Blue-native band 1 of Arabidopsis thylakoids: kea3-1 expressing KEA3.3-GFP versus kea3-1

The thylakoid antiporter KEA3 exchanges K+ for H+, exporting protons from the lumen and reducing the pH gradient that triggers feedback down-regulation of photosynthesis. The kea3-1 T-DNA mutant was compared with the mutant expressing a GFP-tagged form of the KEA3 splice variant KEA3.3 from the native promoter. Detergent-solubilized leaf thylakoids were separated by blue-native gel electrophoresis and one gel band was analysed by mass spectrometry.

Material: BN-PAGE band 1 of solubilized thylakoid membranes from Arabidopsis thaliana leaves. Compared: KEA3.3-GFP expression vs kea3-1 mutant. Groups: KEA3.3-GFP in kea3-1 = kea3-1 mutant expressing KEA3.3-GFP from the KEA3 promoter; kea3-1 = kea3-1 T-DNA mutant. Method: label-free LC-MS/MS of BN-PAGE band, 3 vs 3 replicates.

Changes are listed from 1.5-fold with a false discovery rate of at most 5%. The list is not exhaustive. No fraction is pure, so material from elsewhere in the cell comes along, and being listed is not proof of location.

Of 433 proteins compared, 1 was higher and none lower in “KEA3.3-GFP in kea3-1” than in “kea3-1”.

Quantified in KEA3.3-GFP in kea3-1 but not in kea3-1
KEA3 – K(+) efflux antiporter 3, chloroplastic [Q9M0Z3] — 3/3 replicates

KEA3 peptides are found only in the line carrying KEA3.3-GFP and are not detected in the mutant.